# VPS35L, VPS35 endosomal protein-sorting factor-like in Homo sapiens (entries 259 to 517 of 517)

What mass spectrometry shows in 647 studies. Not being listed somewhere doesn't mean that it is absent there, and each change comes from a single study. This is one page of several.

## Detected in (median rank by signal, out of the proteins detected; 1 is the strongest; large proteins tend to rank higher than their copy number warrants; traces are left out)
- THP-1 cells (Homo sapiens with Semliki Forest virus) [#2700 of 4900 (1 study)]
- NIH:OVCAR-3 cells [#2700 of 4900 (1 study)]
- Panc-1 cells [#3100 of 6600 (5 studies, 1400 to 3700)]
- SET-2 cells [#3000 of 5900 (1 study)]
- giant cell tumor of bone cells [#3200 of 7000 (1 study)]
- UM-UC-3 cells [#2200 of 3100 (1 study)]
- bronchial epithelial cells [#2900 of 5500 (1 study)]
- U937 cells [#3000 of 6100 (4 studies, 1900 to 3300)]
- UT-7 cells [#3000 of 5900 (1 study)]
- MCF7 cells [#3100 of 6400 (7 studies, 1500 to 4600)]
- RPTEC/TERT1 cells [#2500 of 4000 (1 study)]
- pancreatic neuroendocrine neoplasm [#3300 of 7000 (1 study)]
- colon [#2700 of 4800 (3 studies, 2700 to 3100)]
- A375 cells [#3100 of 6200 (8 studies, middle half 2700 to 3700)]
- iPSC-derived cardioids [#2700 of 4600 (1 study)]
- MFM223 and MDA-MB-231 cells [#3300 of 6900 (1 study)]
- LNCaP cells [#3200 of 6400 (4 studies, 1600 to 4500)]
- pancreas [#3100 of 6200 (3 studies, 2300 to 3100)]
- embryoid bodies [#3400 of 7200 (1 study)]
- SD-1 cells [#3000 of 5700 (1 study)]
- SK-OV-3 cells [#2800 of 4900 (2 studies, 2200 to 3400)]
- MNT-1 cells [#3000 of 5800 (2 studies, 2100 to 3900)]
- LX-2 cells [#3400 of 7300 (2 studies, 3300 to 3500)]
- monocyte-derived mature dendritic cells [#2500 of 3900 (1 study)]
- SKM-1 cells [#3100 of 6000 (1 study)]
- bronchial epithelial cells (Homo sapiens with Severe acute respiratory syndrome coronavirus 2) [#2900 of 5400 (1 study)]
- U2OS cells [#3500 of 7600 (7 studies, 2100 to 5400)]
- WaGa cells (Homo sapiens with Merkel cell polyomavirus) [#2600 of 4200 (1 study)]
- Huh7 xenograft tumor (Homo sapiens with Mus musculus) [#2700 of 4400 (1 study)]
- tumor pericytes [#3000 of 5600 (1 study)]
- cholangiocytes [#3500 of 7500 (1 study)]
- N/TERT keratinocytes [#2800 of 4700 (1 study)]
- SUM159PT cells [#3000 of 5600 (4 studies, 2300 to 3300)]
- intestinal organoid monolayers (Homo sapiens with microbial community) [#3300 of 6300 (1 study)]
- adipocytes [#2500 of 3700 (2 studies, 2100 to 2900)]
- colorectal cancer organoids [#3200 of 6300 (2 studies, 3000 to 3500)]
- A375R cells [#3100 of 5600 (1 study)]
- MKL-1 cells (Homo sapiens with Merkel cell polyomavirus) [#2600 of 3900 (1 study)]
- H1299 cells [#3600 of 7500 (2 studies, 2800 to 4400)]
- HEK293 cells [#3500 of 7200 (24 studies, middle half 2600 to 4400)]
- blood platelets [#2600 of 4100 (1 study)]
- SU.86.86 cells [#3700 of 7900 (1 study)]
- OCI-AML5 cells [#3200 of 5900 (1 study)]
- induced pluripotent stem cells [#3700 of 7800 (9 studies, middle half 3600 to 4000)]
- temporal cortex [#2900 of 4800 (2 studies, 2500 to 3200)]
- CaOV3 cells [#3000 of 5000 (1 study)]
- intestinal epithelial cell monolayers [#3100 of 5500 (1 study)]
- MCF10A cells [#3500 of 7200 (5 studies, 2500 to 3700)]
- lung tumor [#3400 of 6600 (3 studies, 1800 to 4300)]
- OPM-2 cells [#3800 of 8100 (1 study)]
- SH-SY5Y cells [#3700 of 8000 (10 studies, middle half 2200 to 4400)]
- colon organoids [#3100 of 5400 (2 studies, 2100 to 4000)]
- pancreatic duct-like organoids [#2700 of 4200 (1 study)]
- soleus muscle [#3200 of 5800 (1 study)]
- THP-1 cells [#3300 of 6100 (10 studies, middle half 3000 to 3600)]
- hippocampus [#2900 of 4800 (3 studies, 2800 to 3600)]
- tumor [#3300 of 6200 (1 study)]
- HEK293T cells [#3600 of 7000 (22 studies, middle half 2700 to 3900)]
- PNT1A cells [#3100 of 5300 (1 study)]
- metastatic pancreatic ductal adenocarcinoma tumor [#3600 of 7000 (1 study)]
- IMR-90 cells [#3700 of 7500 (1 study)]
- NT2-D1 cells [#3000 of 4800 (1 study)]
- T-REx-293 cells [#4000 of 8900 (1 study)]
- A673 cells [#3300 of 5900 (2 studies)]
- hepatocytes [#3000 of 4800 (4 studies, 2300 to 3200)]
- CD34+ bone marrow cells [#2800 of 4100 (1 study)]
- cancer cell lines [#3700 of 7300 (1 study)]
- HaCaT cells (Homo sapiens with Human alphaherpesvirus 1) [#3500 of 6600 (1 study)]
- MM.1S cells [#3600 of 6800 (5 studies, 2300 to 4600)]
- esophagus [#3400 of 5900 (2 studies, 2900 to 3800)]
- iPSC-derived astrocytes [#3600 of 6800 (4 studies, 2900 to 4600)]
- MDA-MB-231-LM2 cells [#3300 of 5600 (1 study)]
- transplanted colon organoids [#3000 of 4700 (1 study)]
- osteosarcoma cells [#3700 of 7100 (1 study)]
- HEK293 Flp-In cells [#4000 of 8400 (1 study)]
- KG-1 cells [#3400 of 6000 (1 study)]
- right atrium [#3200 of 5200 (1 study)]
- NCI-H292 cells [#3400 of 6000 (1 study)]
- KG-1a cells [#3400 of 6000 (1 study)]
- primary hepatocytes [#3200 of 5400 (2 studies, 3100 to 3300)]
- NCI-H2030 cells [#3300 of 5600 (2 studies, 2600 to 4100)]
- colorectal tumor [#4000 of 8000 (2 studies, 3700 to 4200)]
- Huh7 cells [#4100 of 8500 (4 studies, 3300 to 4700)]
- OVCAR-3 cells [#4100 of 8700 (2 studies, 3400 to 4900)]
- breast tumor [#2900 of 4100 (1 study)]
- hippocampal graft (Homo sapiens with Mus musculus) [#3900 of 7600 (1 study)]
- HLE-B3 cells [#3000 of 4600 (1 study)]
- interventricular septum [#3300 of 5400 (1 study)]
- MEG-01 cells [#3900 of 7400 (1 study)]
- OVSAHO cells [#3200 of 5000 (1 study)]
- BE(2)-C cells [#3300 of 5400 (2 studies, 2000 to 4600)]
- head and neck squamous cell carcinoma tumor [#4300 of 9200 (1 study)]
- HepG2 cells [#3500 of 5900 (4 studies, 2600 to 4800)]
- U251 cells [#3300 of 5400 (1 study)]
- prostate cancer cells [#4100 of 8400 (2 studies, 1800 to 6400)]
- dentate gyrus [#3200 of 4900 (1 study)]
- SCC13 cells [#3000 of 4400 (1 study)]
- SKOV3-IP1 cells [#3600 of 6300 (1 study)]
- HaCaT cells [#4200 of 8400 (3 studies, 3700 to 4700)]
- HPNE cells [#3200 of 4900 (1 study)]
- skin organoid epidermis [#3900 of 7100 (1 study)]
- SW480 cells [#4100 of 7700 (4 studies, 1900 to 4700)]
- medulloblastoma [#4100 of 7700 (2 studies, 3400 to 4800)]
- granulosa cells [#3300 of 5200 (2 studies, 3000 to 3700)]
- embryonic stem cells [#4200 of 8100 (4 studies, 3400 to 4600)]
- U1 cells (Homo sapiens with Human immunodeficiency virus 1) [#3700 of 6400 (1 study)]
- Flp-In 293 cells [#4100 of 7700 (1 study)]
- SK-MEL-147 cells [#4200 of 8000 (1 study)]
- enteroids [#3700 of 6300 (1 study)]
- HEL92.1.7 cells [#3600 of 5800 (1 study)]
- oral squamous cell carcinoma [#3200 of 4600 (1 study)]
- AGS cells [#3800 of 6400 (2 studies, 3500 to 4000)]
- HEK293T cells (Homo sapiens with Severe acute respiratory syndrome coronavirus 2) [#3400 of 5200 (1 study)]
- OCI-AML2 cells [#3700 of 6100 (1 study)]
- K029A cells [#3800 of 6600 (1 study)]
- iPSC-derived dopaminergic neurons [#4400 of 8800 (1 study)]
- HCT116 cells [#4000 of 7200 (9 studies, middle half 3600 to 4300)]
- CD4+ CAR-T cells [#3400 of 5100 (1 study)]
- GAMG cells [#3900 of 6600 (1 study)]
- H441 cells [#4200 of 7700 (2 studies, 3700 to 4700)]
- CD4+CCR6- T cells [#3400 of 5000 (1 study)]
- WM239A cells [#4100 of 7200 (1 study)]
- AC16 cells [#3900 of 6500 (2 studies, 3800 to 4000)]
- Capan-2 cells [#3400 of 4900 (1 study)]
- Calu-3 cells (Homo sapiens with Severe acute respiratory syndrome coronavirus 2) [#4200 of 7400 (1 study)]
- lymphoma cell lines [#4700 of 9100 (1 study)]
- RC-K8 cells [#4300 of 7800 (1 study)]
- cerebral cortex [#3700 of 5600 (3 studies, 3000 to 3700)]
- HCT-15 cells [#3600 of 5400 (1 study)]
- NCI-H1568 cells [#4200 of 7200 (1 study)]
- A431 cells [#4400 of 7900 (1 study)]
- neural progenitor cells [#4300 of 7500 (2 studies, 4000 to 4500)]
- CD4+ T cells [#4300 of 7700 (2 studies, 3600 to 5000)]
- KYSE-270 cells [#4500 of 8300 (1 study)]
- jejunal mucosa [#4000 of 6400 (1 study)]
- HAP1 cells [#4200 of 7100 (7 studies, 2900 to 4600)]
- jejunal enteroids [#4100 of 6700 (1 study)]
- pelvis [#3700 of 5400 (1 study)]
- LP-1 cells [#4600 of 8100 (1 study)]
- LS174T cells [#3900 of 6000 (1 study)]
- SK-MEL-2 cells [#4100 of 6600 (1 study)]
- NB4 cells [#3900 of 6000 (1 study)]
- jejunal enterocytes [#4000 of 6200 (1 study)]
- T cells [#3800 of 5400 (1 study)]
- iPSC-derived midbrain dopaminergic neurons [#4200 of 6800 (2 studies, 3700 to 4800)]
- SK-N-BE(2) cells [#4200 of 6600 (2 studies, 3900 to 4500)]
- vertebra [#3900 of 5700 (1 study)]
- CD8+ CAR-T cells [#4200 of 6400 (1 study)]
- DKFZ-BT66 cells [#4000 of 5700 (1 study)]
- LPS141 cells [#4300 of 6600 (1 study)]
- medulloblastoma tumor [#4800 of 8300 (1 study)]
- BLM cells [#4700 of 7700 (1 study)]
- KCNR cells [#5000 of 8700 (1 study)]
- neural stem cells [#4900 of 8400 (2 studies, 4300 to 5500)]
- QBI-293 cells [#4500 of 7000 (1 study)]
- hESC-derived organoids [#4600 of 7200 (1 study)]
- mammary xenograft tumor (Homo sapiens with Mus musculus) [#5000 of 8100 (1 study)]
- HT-29 cells [#5100 of 8600 (2 studies, 3600 to 6700)]
- Mast97 cells [#5200 of 8700 (1 study)]
- MAST109 cells [#5300 of 8700 (1 study)]
- PC-3 cells [#5400 of 9000 (1 study)]
- OV231 cells [#4900 of 7200 (1 study)]
- EBC-1 cells [#4900 of 7100 (1 study)]
- MD55A3 cells [#5300 of 7700 (1 study)]
- MDA-MB-468 cells [#6400 of 11000 (1 study)]
- 1321N1 cells [#6600 of 11000 (1 study)]

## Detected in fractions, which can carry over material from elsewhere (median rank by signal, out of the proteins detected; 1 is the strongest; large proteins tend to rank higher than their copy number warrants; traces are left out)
- A549 cells, early endosomes (Homo sapiens with Influenza A virus) [#670 of 7400 (1 study)]
- A549 cells, late endosomes (Homo sapiens with Influenza A virus) [#720 of 7200 (1 study)]
- fibroblasts, organelles (Homo sapiens with Murine respirovirus) [#690 of 6700 (1 study)]
- fibroblasts, organelles [#690 of 6700 (1 study)]
- MCF-12F cells, mitochondria [#560 of 2100 (1 study)]
- retinal pigment epithelium, mitochondria-enriched fraction [#820 of 4100 (1 study)]
- metastatic melanoma tissue, extracellular vesicles [#1300 of 6000 (1 study)]
- spinal cord, synaptoneurosomes [#1200 of 5500 (1 study)]
- foreskin fibroblasts, cytoplasm [#1700 of 5900 (1 study)]
- engineered vascular tissue, ECM-enriched extract (guanidine) [#1900 of 7800 (1 study)]
- engineered vascular tissue, soluble extract [#2400 of 8100 (1 study)]

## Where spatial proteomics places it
- cytosol (UniProt gives membrane and endosome) [iNeurons]
- endoplasmic reticulum/sarcoplasmic reticulum [iPSC-CMs]
- plasma membrane [A549 cells]

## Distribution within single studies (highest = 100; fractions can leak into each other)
- thyroid cancer cells 100, skin cancer cell lines 76, pleura cancer cell lines 60, central nervous system cancer cell lines 57, down to large intestine cancer cell lines 26
- BT-549 cells 100, MCF7 cells 96, HCC1187 cells 87, HCC1937 cells 78, down to SK-BR-3 cells 35
- MDA-MB-231 cells 100, BT-549 cells 83, MDA-MB-453 cells 82, HCC1599 cells 69, down to MDA-MB-468 cells 36
- Kupffer cells 100, hepatic stellate cells 53, liver sinusoidal endothelial cells 30, hepatocytes 22
- foreskin fibroblasts 100, embryoid bodies 38, induced pluripotent stem cells 31
- foreskin fibroblasts 100, embryoid bodies 74, embryonic stem cells 51
- HL-60 cells 100, ML-2 cells 95, MM1 cells 86, OCI-AML3 cells 83, down to RS4;11 cells 14
- TALL-104 cells 100, DND-41 cells 92, COG-LL-355h cells 88, NALM-16 cells 86, down to KARPAS-45 cells 22
- TT cells 100, SU.86.86 cells 74, KYSE-270 cells 45, COR-L24 cells 12
- HUVEC 100, iPSC-derived endothelial cells 72, induced pluripotent stem cells 25
- RPE1 cells 100, HEK293T cells 69, U2OS cells 56, HCT116 cells 55
- SNU-387 cells 100, HLF cells 68, SNU-182 cells 64, HuH-6 cells 59, down to HLE cells 7
- SK-MEL-2 cells 100, NCI-H2030 cells 99, SK-MEL-147 cells 81, A431 cells 74, down to NCI-H1975 cells 34
- PANC-1 cells 100, SW1990 cells 48, MIA PaCa-2 cells 2
- SK-OV-3 cells 100, JHOC-5 cells 83, A2780 cells 81, NIH:OVCAR-3 cells 67, down to IGROV1 cells 26

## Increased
- hESC-macrophage engraftment vs no macrophages, day 3 [engineered cardiac microtissues from human embryonic stem cell-derived cardiomyocytes and fibroblasts]: 1.6× (n=7)
- embryoid body differentiation vs undifferentiated stem cells [embryoid bodies differentiated from human HS980 embryonic stem cells vs human HS980 embryonic stem cells]: 1.4× (n=3)
- Ngn2-induced neurons (18 days) vs hiPSCs [human hiPSC-derived Ngn2-induced neurons vs human hiPSCs]: 2.6× (n=2)
- day 2 vs day 0 of neuronal differentiation [H9 human embryonic stem cells differentiating into induced neurons by NGN2 induction]: 1.5× (n=2)
- day 4 vs day 0 of neuronal differentiation [H9 human embryonic stem cells differentiating into induced neurons by NGN2 induction]: 1.7× (n=2)
- day 6 vs day 0 of neuronal differentiation [H9 human embryonic stem cells differentiating into induced neurons by NGN2 induction]: 1.8× (n=2)
- day 8 vs day 0 of neuronal differentiation [H9 human embryonic stem cells differentiating into induced neurons by NGN2 induction]: 2.1× (n=2); this study has 2 more such comparisons
- day 7 of neuronal induction vs undifferentiated iPSCs [human iPSC-derived cells carrying doxycycline-inducible NGN2, cultured feeder-free]: 1.9× (n=3)
- day 14 of neuronal induction vs undifferentiated iPSCs [human iPSC-derived cells carrying doxycycline-inducible NGN2, cultured feeder-free]: 2.3× (n=3)
- day 60 vs day 5 of maturation, cTnC D65A mutant [human iPSC-derived cardiomyocytes]: 1.9× (n=3)
- iPSC-derived endothelial cells (day 21) vs undifferentiated iPSCs [human iPSC-derived endothelial cells vs human induced pluripotent stem cells]: 3× (n=3)
- day 17 of differentiation vs day 0 [human induced pluripotent stem cells differentiated into keratinocytes in culture]: 2× (n=5)
- day 3 vs day 0 of doxycycline-induced NGN3 differentiation [human NGN3-inducible iPSC-derived neurons (NGN3m line) differentiated in culture]: 1.9× (n=3)
- chronic BRAF-inhibitor resistant vs parental, both DMSO-treated [human K029A melanoma cells]: 2.9× (n=3)
- LNCaP prostate cancer cells vs benign RWPE-1 cells, both in MEM [human LNCaP prostate cancer cells vs human RWPE-1 benign prostate epithelial cells]: 2× (n=3)
- CL1-5 cell line vs CL1-0 cell line [membrane proteins from human lung adenocarcinoma cell lines]: 3× (n=3)
- TGF-β1 (10 days) vs untreated [human MCF10A cells]: 1.7× (n=2)
- DOT1L inhibitor plus EZH2 inhibitor vs DMSO [human OCI-Ly8 diffuse large B cell lymphoma cells]: 1.5× (n=4)
- MEK inhibitor (72 h) vs DMSO [human high-grade serous ovarian cancer cells]: 7.5× (n=3)
- day 8 vs day 0 of neuronal induction, 2D culture [human ReNcell neural stem cells differentiated into neurons]: 1.5× (n=2)
- day 18 vs day 0 of neuronal induction, 2D culture [human ReNcell neural stem cells differentiated into neurons]: 1.6× (n=2)
- day 8 vs day 0 of neuronal induction, 3D culture [human ReNcell neural stem cells differentiated into neurons]: 1.5× (n=2)
- day 18 vs day 0 of neuronal induction, 3D culture [human ReNcell neural stem cells differentiated into neurons]: 1.8× (n=2)
- heterozygous USP7 knockout vs wild type, differentiated [human SH-SY5Y neuroblastoma cells]: 1.6× (n=3)
- temozolomide for 6 days vs untreated [human U251 glioblastoma cells under continuous temozolomide treatment]: 1.8× (n=5)

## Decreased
- EBV infection (2 days) vs uninfected [primary B cells isolated from human peripheral blood and cultured]: 1.4× (n=3)
- EBV infection (4 days) vs uninfected [primary B cells isolated from human peripheral blood and cultured]: 1.6× (n=3)
- EBV infection (7 days) vs uninfected [primary B cells isolated from human peripheral blood and cultured]: 1.7× (n=3)
- EBV infection (14 days) vs uninfected [primary B cells isolated from human peripheral blood and cultured]: 1.7× (n=3)
- EBV infection (28 days) vs uninfected [primary B cells isolated from human peripheral blood and cultured]: 1.6× (n=3)
- primary colorectal cancer tumour vs normal colon tissue [formalin-fixed paraffin-embedded tissue from colorectal cancer patients]: 1.7× (n=16)
- iPSC 201B7 vs parental dermal fibroblasts [human induced pluripotent stem cells 201B7 vs human dermal fibroblasts HDF1388 in culture]: 3.3× (n=3)
- hepatocellular carcinoma tumor vs adjacent non-tumor tissue [liver tissue from patients with hepatocellular carcinoma]: 1.7× (n=124)
- hepatocellular carcinoma tumor vs matched adjacent non-tumor tissue [liver tissue of hepatocellular carcinoma patients]: 2.1× (n=8)
- lymphocyte-rich hepatocellular carcinoma vs adjacent normal tissue [formalin-fixed paraffin-embedded liver tissue from patients with hepatocellular carcinoma]: 1.5× (n=13)
- hepatocellular carcinoma tumor vs adjacent non-tumorous liver [immune cell-depleted cell pellets (tumor, hepatocyte and stromal cells) from liver tissue of patients with hepatocellular carcinoma]: 2.3× (n=29)
- long-term estrogen-deprived (LTED) vs parental, both serum-starved and unstimulated [human MCF7 breast cancer cells]: 2× (n=3)
- long-term estrogen-deprived (LTED) cells in their own estrogen-free medium vs parental cells in normal medium [human MCF7 breast cancer cells]: 1.6× (n=3)
- formalin-fixed paraffin-embedded vs fresh frozen preservation [WHO grade I meningioma tumour tissue from patients]: 1.7× (n=8)
- vvDD-IL2 vaccinia virus infection vs mock [human PANC-1 pancreatic carcinoma cells]: 1.4× (n=4)
- sham-irradiated cultures at 7 days vs 1 day [3D aggregates of human embryonic stem cell-derived cardiomyocytes (H9 line), 60 days old]: 4.1× (n=5)
- SW620 vs SW480 cells [human SW620 colorectal adenocarcinoma cells vs human SW480 colorectal adenocarcinoma cells]: 1.6× (n=3)

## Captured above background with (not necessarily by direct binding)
- FLAG-AK2 pull-down vs empty vector pull-down, both SDA crosslinked in cells [anti-FLAG pull-downs from human 293 cells transfected with FLAG-AK2 vs anti-FLAG pull-downs from human 293 cells transfected with empty vector]: 2.1× (n=3)
- ppsHA pull-down vs biotin alone [pull-downs with NeutrAvidin beads from lysates of human bone marrow stromal cells]: quantified only in ppsHA (n=5)
- APEX2-ULK1 vs APEX2 alone, both with non-targeting siRNA [APEX2 proximity-labelling streptavidin pull-downs from human HEK293 Flp-In T-REx cells]: 3.7× (n=3)
- wild-type SNX17 C-terminal peptide pull-down vs L470G mutant peptide pull-down [anti-streptavidin peptide pull-downs from human HEK293T cell lysate]: 84× (n=3)
- wild-type ZFP36L1-APEX2 pull-down vs GFP-APEX2 control [streptavidin pull-downs of APEX2-labelled proteins from human HEK293T cells expressing APEX2 fusion constructs]: 2.3× (n=3)
- endocytosed biotinylated capture vs control capture, hypoxia [streptavidin pull-downs from patient-derived glioblastoma culture U3047MG]: quantified only in Endocytosed hypoxia (n=3)

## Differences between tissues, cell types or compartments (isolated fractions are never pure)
- primary adipocytes vs stromal vascular fraction [Homo sapiens]: 1.6× lower (n=7)
- cancer-associated fibroblasts vs cancer cell lines [Homo sapiens]: 8.6× higher (n=3)
- nucleus vs cytosol, resting cells [Homo sapiens CD4+ T cells]: 3.6× lower (n=3)
- membrane/organelle fraction vs cytosol, resting cells [Homo sapiens CD4+ T cells]: 2.5× lower (n=3)
- fibroblasts vs iPSCs [Homo sapiens]: 3× higher (n=3)
- foreskin fibroblasts vs H9 embryonic stem cells [Homo sapiens]: 1.7× higher (n=3)
- foreskin fibroblasts vs HS980 embryonic stem cells [Homo sapiens]: 1.9× higher (n=3)
- immortalized HCMEC/D3 cells vs primary HBMVEC [Homo sapiens]: 1.8× lower (n=3)
- hepatic stellate cells vs hepatocytes [Homo sapiens]: 2.6× higher (n=3)
- HUVECs vs iPSCs [Homo sapiens]: 3.9× higher (n=3)
- 30,000 g pellet vs 10,000 g pellet [extracellular vesicles from conditioned medium of human Jurkat cells]: 2.7× higher (n=3)
- KURAMOCHI vs NIHOVCAR3 cells [Homo sapiens]: 2.4× lower (n=6)
- whole adipose tissue vs stromal vascular fraction [Homo sapiens]: 1.5× lower (n=7)

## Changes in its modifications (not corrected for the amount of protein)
- S55 and/or S56 and/or S58 phosphorylation (Q7Z3J2): differentiated adipocytes (solvent) vs preadipocytes [differentiated human SGBS adipocytes at day 12 vs human SGBS preadipocytes]: 3.7× higher (n=4)
- S63 phosphorylation (Q7Z3J2): 2 µM rosiglitazone vs solvent control [differentiated human SGBS adipocytes at day 12]: 1.6× lower (n=4)
- S63 phosphorylation (Q7Z3J2): differentiated adipocytes (solvent) vs preadipocytes [differentiated human SGBS adipocytes at day 12 vs human SGBS preadipocytes]: 4.1× higher (n=4)